Title: Tc00.1047053503603.10, Mitochondrial RNA binding complex 1 subunit in Trypanosoma cruzi

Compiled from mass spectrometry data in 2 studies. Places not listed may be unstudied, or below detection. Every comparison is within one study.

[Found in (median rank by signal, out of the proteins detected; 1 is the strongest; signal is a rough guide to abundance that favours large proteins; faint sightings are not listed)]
  amastigotes: no. 640 of 4700 (1 study)
  trypomastigotes: no. 1200 of 3400 (1 study)
  cultured cells: no. 890 of 1900 (1 study)
  epimastigotes: no. 2500 of 7500 (1 study)